**Mus musculus Mrpl10 (Large ribosomal subunit protein uL10m) [Q3TBW2]**

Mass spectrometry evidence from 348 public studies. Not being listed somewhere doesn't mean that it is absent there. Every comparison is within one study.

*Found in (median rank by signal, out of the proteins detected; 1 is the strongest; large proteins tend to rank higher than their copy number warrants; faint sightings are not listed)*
• hepatoma cells [#1000 of 8600 (1 study)]
• kidney tubules [#1200 of 6100 (2 studies)]
• primary neurons [#1800 of 9200 (1 study)]
• large intestine [#1700 of 7300 (1 study)]
• small intestine epithelium [#1400 of 4900 (1 study)]
• hepatocytes [#1800 of 7100 (2 studies, 1700 to 1900)]
• left ventricle [#1500 of 4900 (3 studies, 1300 to 2300)]
• adipose tissue [#1700 of 6500 (1 study)]
• iKras PDAC cells [#1500 of 5100 (1 study)]
• right ventricle [#1500 of 4900 (3 studies, 1400 to 3400)]
• cultured hippocampal neurons [#1500 of 4400 (1 study)]
• E0771 cells [#1700 of 6000 (1 study)]
• dentate gyrus [#1600 of 4700 (1 study)]
• gastruloids [#1600 of 5000 (1 study)]
• brown adipose tissue [#1600 of 4600 (9 studies, middle half 1400 to 1900)]
• right atrium [#1700 of 5500 (2 studies, 1300 to 2100)]
• MH22a cells [#1900 of 6300 (1 study)]
• intestinal epithelial cells [#2100 of 7300 (1 study)]
• primary myoblasts [#1700 of 5000 (2 studies, 1500 to 2000)]
• mini-oocytes [#1900 of 6000 (1 study)]
• left atrium [#1800 of 5300 (2 studies, 1500 to 2100)]
• cortex [#2000 of 6700 (1 study)]
• LM3 cells [#1900 of 5800 (1 study)]
• quadriceps muscle [#1700 of 4700 (2 studies, 370 to 3100)]
• cardiomyocytes [#1100 of 1800 (3 studies, 520 to 1300)]
• spinal cord neural stem cells [#2000 of 5400 (1 study)]
• Neuro-2a cells [#2300 of 7200 (2 studies, 2000 to 2600)]
• heart [#1700 of 3900 (23 studies, middle half 1400 to 2300)]
• Th2 cells [#2300 of 7200 (1 study)]
• heart left ventricle [#1900 of 4600 (4 studies, 980 to 2600)]
• intestinal organoids [#2000 of 5300 (2 studies, 1900 to 2200)]
• C2C12 myotubes [#2100 of 5300 (2 studies, 1800 to 2400)]
• soleus muscle [#2000 of 4800 (5 studies, 1500 to 2300)]
• colon epithelium (Mus musculus with Citrobacter rodentium) [#2400 of 6300 (1 study)]
• Y1 cells [#1700 of 3400 (1 study)]
• Hoxb8 progenitor cells [#2100 of 4800 (1 study)]
• embryo head [#2600 of 7400 (1 study)]
• kidney [#2200 of 5500 (18 studies, middle half 2000 to 2800)]
• colon [#2700 of 8200 (4 studies, 2200 to 3800)]
• KP-1 cells [#1800 of 3600 (1 study)]
• heart infarct border zone [#1700 of 2900 (1 study)]
• activated T cells [#1500 of 2300 (1 study)]
• ovary [#2800 of 7900 (1 study)]
• CD4+ T cells [#2500 of 6600 (4 studies, 2000 to 3700)]
• Hepa 1-6 cells [#2400 of 6100 (2 studies, 2000 to 2900)]
• fibroblasts [#2500 of 6400 (2 studies, 1500 to 3600)]
• blood progenitor cells [#2900 of 8300 (1 study)]
• small intestine [#2700 of 6900 (1 study)]
• cecum [#2100 of 4200 (1 study)]
• pancreatic epithelial cells [#2400 of 5400 (1 study)]
• liver [#2400 of 5500 (53 studies, middle half 2000 to 3100)]
• subcutaneous adipose tissue [#3000 of 8700 (1 study)]
• oocytes and preimplantation embryos [#1700 of 2600 (1 study)]
• Hoxb8-derived neutrophils [#2100 of 3900 (1 study)]
• Pfa1 embryonic fibroblasts [#1800 of 2800 (1 study)]
• colon epithelial cells [#2300 of 4700 (5 studies, 1500 to 2700)]
• C2C12 cells [#2900 of 7200 (1 study)]
• mIMCD3 cells [#2500 of 5400 (1 study)]
• neural stem cells [#2000 of 3400 (1 study)]
• back skin [#2000 of 3600 (1 study)]
• cortical neurons [#2700 of 6000 (3 studies, 2000 to 2900)]
• CD8+ T cells [#2800 of 6700 (10 studies, middle half 2500 to 3400)]
• skeletal muscle [#2100 of 3700 (8 studies, middle half 1800 to 2500)]
• activated splenocytes [#2500 of 5000 (1 study)]
• Ba/F3 cells [#2300 of 4300 (2 studies, 1700 to 3000)]
• full-grown oocytes [#2300 of 4200 (1 study)]
• osteoclasts [#2100 of 3400 (1 study)]
• bEnd.3 cells [#2600 of 5300 (2 studies, 2600 to 2700)]
• proximal colon [#2800 of 5900 (1 study)]
• KPK cells [#2200 of 3700 (1 study)]
• gonadal adipose tissue [#2900 of 6400 (1 study)]
• hippocampal neurons [#3100 of 7300 (2 studies, 2300 to 4000)]
• BMA3.1A7 cells [#2700 of 5500 (1 study)]
• kidney medullary cells [#2400 of 4200 (1 study)]
• gastric epithelial cells [#2400 of 4400 (1 study)]
• visceral adipose tissue [#3500 of 8700 (1 study)]
• forepaw [#2200 of 3500 (1 study)]
• brain endothelial cells [#2800 of 5800 (2 studies, 2700 to 3000)]
• diaphragm [#2900 of 6100 (1 study)]
• mixed forebrain culture [#2200 of 3300 (1 study)]
• pluripotent stem cells [#3100 of 7000 (1 study)]
• cancer-associated fibroblasts [#2800 of 5500 (1 study)]
• preCFU-E bone marrow progenitors [#2500 of 4400 (1 study)]
• BV-2 cells [#3200 of 7100 (2 studies, 2600 to 3800)]
• hippocampus [#2900 of 5800 (11 studies, middle half 2100 to 3700)]
• naive CD4+ T cells [#2100 of 3100 (1 study)]
• B16 cells [#2900 of 5600 (1 study)]
• neuroblastoma tumor [#3500 of 8200 (2 studies)]
• muscle stem cells [#3200 of 6900 (1 study)]
• ML-1 cells [#3300 of 7000 (1 study)]
• NIH-3T3 cells [#3200 of 6800 (3 studies, 2600 to 3600)]
• immortalized macrophages [#2800 of 4900 (1 study)]
• embryonic stem cells [#2800 of 5200 (16 studies, middle half 2200 to 3100)]
• distal colon [#3000 of 6000 (1 study)]
• LLC cells [#2900 of 5500 (1 study)]
• activated B cells [#3500 of 7800 (2 studies, 3500 to 3600)]
• head [#3100 of 5800 (1 study)]
• retinal progenitor cells [#2800 of 4700 (1 study)]
• AML12 cells [#3100 of 5800 (2 studies, 2400 to 3700)]
• AML cells [#3000 of 5600 (1 study)]
• colon (Mus musculus with Citrobacter rodentium) [#2800 of 4700 (1 study)]
• Pfa1 cells [#2600 of 4100 (1 study)]
• cerebellum [#3400 of 6700 (2 studies, 2500 to 4200)]
• activated CD4+ T cells [#2700 of 4400 (1 study)]
• T-cell blasts [#2600 of 4100 (1 study)]
• immortalized bone marrow-derived macrophages [#3300 of 6300 (1 study)]
• cerebral cortex [#3200 of 5900 (4 studies, 2000 to 4100)]
• J774A.1 cells [#3200 of 5900 (1 study)]
• hypothalamus [#3300 of 6300 (3 studies, 1900 to 5000)]
• IMG microglial cells [#3700 of 7700 (2 studies, 3200 to 4300)]
• bone marrow-derived macrophages [#3400 of 6300 (4 studies, 2400 to 3900)]
• striatum [#3600 of 7200 (4 studies, 2100 to 5400)]
• liver-recruited macrophages [#2900 of 4600 (1 study)]
• embryo [#3200 of 5700 (1 study)]
• blastocyst [#2800 of 4200 (1 study)]
• ileum [#3400 of 6100 (1 study)]
• MIN6 cells [#4000 of 8300 (1 study)]
• T cells [#3600 of 6800 (2 studies, 3400 to 3700)]
• embryonic fibroblasts [#3600 of 6800 (14 studies, middle half 2900 to 4000)]
• thalamus [#4100 of 8800 (1 study)]
• cytotoxic T cells [#3600 of 6600 (5 studies, 2900 to 4100)]
• stomach [#3900 of 7700 (3 studies, 3200 to 4700)]
• brain [#3600 of 6700 (15 studies, middle half 2700 to 4200)]
• spinal cord macrophages [#4000 of 8400 (1 study)]
• hematopoietic progenitor cells [#3600 of 6600 (1 study)]
• B cells [#3700 of 7000 (2 studies, 3100 to 4400)]
• dorsal root ganglion [#4000 of 7900 (3 studies, 2900 to 4600)]
• preosteoclasts [#3400 of 5600 (1 study)]
• subcutaneous white adipose tissue [#3600 of 6100 (3 studies, 3200 to 3700)]
• epididymal white adipose tissue [#3600 of 6200 (3 studies, 2700 to 3900)]
• cortical neurons (Mus musculus with West Nile virus) [#3200 of 4800 (1 study)]
• lung fibroblasts [#4000 of 7100 (1 study)]
• bone marrow [#4100 of 7600 (2 studies, 3300 to 5000)]
• gonadal white adipocytes [#4200 of 7600 (1 study)]
• pancreas [#4300 of 7900 (1 study)]
• macrophages [#3600 of 5500 (2 studies, 3500 to 3700)]
• spleen [#4100 of 7000 (6 studies, 2800 to 4600)]
• prefrontal cortex [#3900 of 6300 (2 studies, 3700 to 4000)]
• pancreatic cancer organoids [#3500 of 5100 (1 study)]
• small cell lung cancer cells [#3700 of 5700 (1 study)]
• pancreatic cancer cells [#4100 of 7100 (1 study)]
• tenocytes [#3900 of 6200 (1 study)]
• testis [#4600 of 8400 (3 studies, 4500 to 5800)]
• MutuDC cells [#4200 of 6400 (1 study)]
• spermatogonia [#4500 of 7300 (1 study)]
• spleen B cells [#4000 of 5900 (2 studies, 3600 to 4500)]
• B16-F10 cells [#4600 of 7400 (1 study)]
• microglia [#4600 of 7400 (1 study)]
• glomeruli [#5300 of 9700 (1 study)]
• thymus [#4800 of 7900 (2 studies, 4400 to 5300)]
• forebrain [#4700 of 7600 (1 study)]
• anterior presomitic mesoderm [#4800 of 7500 (1 study)]
• somites [#4800 of 7500 (1 study)]
• spermatocytes [#4700 of 7000 (1 study)]
• intestine [#5100 of 7800 (2 studies, 5100 to 5200)]
• lung [#5200 of 7900 (7 studies, 3200 to 6300)]
• spinal cord stem cell cultures [#5400 of 7700 (1 study)]
• kidney glomerulus [#5800 of 8800 (1 study)]

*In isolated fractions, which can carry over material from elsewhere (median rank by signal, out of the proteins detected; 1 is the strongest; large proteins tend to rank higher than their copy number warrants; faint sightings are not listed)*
• neocortex, 80S ribosomes [#370 of 2200 (1 study)]
• macrophages, ribosomes [#310 of 1400 (1 study)]
• heart, mitochondria [#480 of 2400 (2 studies, 410 to 560)]
• brown adipocytes, mitochondria [#630 of 3200 (1 study)]
• embryonic stem cells, nucleus [#1200 of 6700 (1 study)]
• hepatic stellate cells, membranes [#980 of 3900 (1 study)]
• heart, membranes [#990 of 3800 (2 studies, 690 to 1300)]
• brown adipose tissue, mitochondria [#1100 of 4300 (1 study)]
• bone marrow, membranes [#2200 of 8500 (1 study)]

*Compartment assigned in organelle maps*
• mitochondrion [cortical neurons, liver, E14TG2a cells]

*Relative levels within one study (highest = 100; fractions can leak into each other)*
• left ventricle 100, right ventricle 99, right atrium 53, left atrium 48
• BV-2 cells 100, cultured microglia 18, microglia 3
• heart 100, large intestine 79, kidney 75, brain 57, down to lung 20
• fractions of 4T1 cells: motile vesicles 100, blebbisomes 74, 2800 g pellet 16, large extracellular vesicles 6

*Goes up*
• B cells purified from lymph nodes of adult C57BL/6 mice | anti-CD40 + IL-4 (40 h) vs naive | 1.8x (n=3)
• B cells purified from lymph nodes of adult C57BL/6 mice | anti-IgM (40 h) vs naive | 1.9x (n=3)
• B cells purified from lymph nodes of adult C57BL/6 mice | anti-IgM + anti-CD40 (40 h) vs naive | 2.2x (n=3)
• B cells purified from lymph nodes of adult C57BL/6 mice | anti-IgM + anti-CD40 + IL-4 (40 h) vs naive | 2.1x (n=3)
• B cells purified from lymph nodes of adult C57BL/6 mice | anti-IgM + IL-4 (40 h) vs naive | 1.9x (n=3)
• sorted CD45-intermediate B220-intermediate IgM-negative pro- and pre-B cell precursors from bone marrow of mice | leukemia with heterozygous mutant IL7R vs control pro/pre-B cells | 1.8x (n=3)
• sorted CD45-intermediate B220-intermediate IgM-negative pro- and pre-B cell precursors from bone marrow of mice | leukemia with homozygous mutant IL7R vs control pro/pre-B cells | 2.1x (n=3)
• primary CD4+ T cells from mice transduced with an empty vector | CD3/CD28 activation for 48 h vs non-stimulated, empty vector | 1.9x (n=4)
• CD8+ T cells from wild-type mice | CD3/CD28 stimulation for 48 h vs not stimulated, Foxk1 knockout | 1.6x (n=4)
• mouse embryonic fibroblasts and early iPSC colonies during reprogramming with Yamanaka factors | day 3 vs day 0 of reprogramming, CYLD-deficient | 1.8x (n=3)
• immortalized mouse embryonic fibroblasts | Lonp1 siRNA knockdown (48 h) vs non-targeting siRNA | 1.9x (n=3)
• immortalized mouse embryonic fibroblasts | Clpp knockout plus Lonp1 knockdown vs control | 2x (n=3)
• immortalized mouse embryonic fibroblasts | Lonp1 siRNA knockdown vs non-targeting siRNA, both in Clpp knockout cells | 2x (n=3)
• gastrocnemius muscle of adult male mice | muscle-specific Taz knockout vs wild type, both on high-fat control diet | 1.5x (n=5)
• ultrapure mitochondria isolated from hearts of 17-week-old mice | Ssbp1 knockout vs control | 1.6x (n=5)
• Percoll-purified mitochondria from hearts of mice | Mterf4 knockout vs control | 1.9x (n=4)
• Percoll-purified mitochondria from hearts of mice | Lrpprc knockout vs control | 2.1x (n=3)
• Percoll-purified mitochondria from hearts of mice | Lrpprc knockout vs control at 7 weeks of age | 1.6x (n=4)
• kidney of C57BL/6J mice | 4 weeks vs 1 week of age | 1.6x (n=10)
• liver of male C57BL/6 mice | NPLC0393 vs no NPLC0393, both with CCl4 | 1.4x (n=3)
• liver of mice | liver-specific Lonp1 knockout vs wild type | 3x (n=3)
• oocyte-like cells (mini-oocytes) induced in culture from mouse embryonic stem cells vs fully grown oocytes collected from ovaries of mice | 4F mini-oocytes (day 21) vs in vivo fully grown oocytes | 1.9x (n=3)
• oocyte-like cells (mini-oocytes) induced in culture from mouse embryonic stem cells vs fully grown oocytes collected from ovaries of mice | 8F mini-oocytes (day 21) vs in vivo fully grown oocytes | 2x (n=3)
• sorted male germ cells from mouse testis | early pachytene vs zygotene spermatocytes | 1.6x (n=3)
• subcutaneous white adipose tissue of male C57BL/6J mice | cold (5 °C) vs thermoneutral (30 °C), 3 weeks | 2.1x (n=5)

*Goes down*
• in vitro activated cytotoxic T lymphocytes from mouse, maintained in IL-2 | Usp30 knockout vs wild type, both restimulated with anti-CD3 for 4.5 h | 3.9x (n=4)
• in vitro activated cytotoxic T lymphocytes from mouse, maintained in IL-2 | Usp30 knockout vs wild type, both restimulated with anti-CD3 for 4.5 h plus cycloheximide | 5.5x (n=4)
• mouse embryonic fibroblasts | 1.5 mM IMT (48 h) vs untreated control | 2.3x (n=4)
• Percoll-purified mitochondria from hearts of mice | Polrmt knockout vs control | 2.4x (n=9)
• Percoll-purified mitochondria from hearts of mice | Tfam knockout vs control | 1.7x (n=2)
• kidney of adult mice | unilateral ureteral obstruction vs sham operation | 2.3x (n=5)
• kidney of adult male C57BL/6 mice | sepsis-associated acute kidney injury vs sepsis without kidney injury, both 24 h after LPS | 1.7x (n=6)
• ultrapure mitochondria isolated from liver of adult male C57BL/6N mice on a chow diet | IMT vs vehicle, both on a chow diet | 2x (n=3)
• ultrapure mitochondria isolated from liver of adult male C57BL/6N mice on a high-fat diet | IMT vs vehicle, both on a high-fat diet | 2.4x (n=3)
• cultured primary mouse mast cells | IgE and IL-4 vs untreated | 1.8x (n=4)
• cultured primary mouse mast cells | IgE, IL-4 and IL-33 vs untreated | 1.7x (n=4)
• mouse NIH/3T3 fibroblasts | cycloheximide vs control | 2.1x (n=4)
• oocytes isolated from mouse ovaries | postnatal day 15 vs day 10 | quantified only in P10 (n=6)
• right ventricle of mice | Pkp2 conditional knockout vs control | 1.5x (n=5)
• skeletal muscle of C57BL/6N mice | CAG-TFAM overexpression vs control | 2.4x (n=4)
• visceral white adipose tissue of adult male C57BL/6 mice | high-fat diet vs control diet | 29x (n=6)

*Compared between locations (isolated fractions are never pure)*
• extracellular vesicles from mouse 4T1 breast cancer cells | MoVes vs small EVs | quantified only in MoVes (n=3)
• extracellular vesicles from mouse 4T1 breast cancer cells | MoVes vs large EVs | 14x higher (n=3)
• heart tissue of mice | left atrium vs left ventricle | 1.9x lower (n=3)
• Mus musculus | preCFU-E vs preMegE, both wild type | 1.5x higher (n=3)
• heart tissue of mice | right atrium vs right ventricle | 1.8x lower (n=3)